Mycobacterium tuberculosis tatA – Sec-independent protein translocase protein TatA

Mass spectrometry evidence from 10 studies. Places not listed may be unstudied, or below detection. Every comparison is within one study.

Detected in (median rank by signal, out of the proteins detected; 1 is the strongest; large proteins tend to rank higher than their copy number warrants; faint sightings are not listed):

- cultured cells	no. 490 of 2100 (9 studies, middle half 250 to 720)

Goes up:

- acid stress pH 4.5 vs pH 6.5 [culture filtrate of Mycobacterium tuberculosis clinical isolate S169 cultures]: 2.1x (n=3)

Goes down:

- heme vs ferric citrate as sole iron source, in wild type [Mycobacterium tuberculosis wild-type cultures]: quantified only in WT ferric citrate (n=4)